# lys4 Homocitrate synthase, mitochondrial, Schizosaccharomyces pombe [Q9Y823]

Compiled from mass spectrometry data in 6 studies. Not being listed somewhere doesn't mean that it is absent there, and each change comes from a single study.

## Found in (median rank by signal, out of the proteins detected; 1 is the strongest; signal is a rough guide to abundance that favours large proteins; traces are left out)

cultured cells — no. 77 of 1800 (4 studies, 26 to 110)

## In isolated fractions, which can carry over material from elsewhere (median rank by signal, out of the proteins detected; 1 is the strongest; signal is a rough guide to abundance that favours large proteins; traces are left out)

cultured cells, culture medium — no. 270 of 2800 (1 study)

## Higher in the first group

culture medium of Schizosaccharomyces pombe cells grown in defined synthetic medium for 12 h; phosphate starvation for 12 h vs phosphate-replete medium: 1.6x (n=3)

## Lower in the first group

Schizosaccharomyces pombe whole-cell lysates; phosphate-free medium for 8 h vs before starvation: 1.6x
Schizosaccharomyces pombe whole-cell lysates; phosphate-free medium for 12 h vs before starvation: 1.7x
Schizosaccharomyces pombe whole-cell lysates; phosphate-free medium for 24 h vs before starvation: 2.1x